**Mus musculus Slc41a2 (Solute carrier family 41 member 2)**

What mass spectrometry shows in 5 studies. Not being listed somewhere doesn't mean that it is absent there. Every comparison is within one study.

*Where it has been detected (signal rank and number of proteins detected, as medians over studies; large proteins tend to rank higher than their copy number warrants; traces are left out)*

* IMG microglial cells	no. 2500 of 8100 (1 study)
* testis	no. 3800 of 7200 (1 study)

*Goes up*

* membrane fraction of bone marrow cells from INR leukemic mice co-cultured with bone marrow endothelial cells; Compound 27 Elovl1 inhibitor (7 days) vs vehicle: 1.5x (n=3)

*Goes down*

* splenic follicular B cells from mice, sorted and activated in culture with anti-IgM and IL-4 for 24 h; Myc knockout vs control: quantified only in Control (n=3)

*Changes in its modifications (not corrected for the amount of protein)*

* Y113 phosphotyrosine (Q8BYR8): mouse NMuMG mammary epithelial cells stably expressing the indicated construct; Fgfr2 lacking exon 18 vs full-length Fgfr2: 1.7x lower (n=3)